## 1-acylglycerol-3-phosphate O-acyltransferase 3 (AGPAT3) in Chlorocebus sabaeus

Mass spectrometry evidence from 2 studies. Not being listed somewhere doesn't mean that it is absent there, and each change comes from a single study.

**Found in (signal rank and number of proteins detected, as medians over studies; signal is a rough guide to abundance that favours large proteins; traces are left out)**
* Vero E6 cells — rank 2200 of 6100 (1 study)
* Vero E6 cells (Chlorocebus sabaeus with Severe acute respiratory syndrome coronavirus 2) — rank 2200 of 6100 (1 study)
* COS-7 cells — rank 5200 of 7900 (1 study)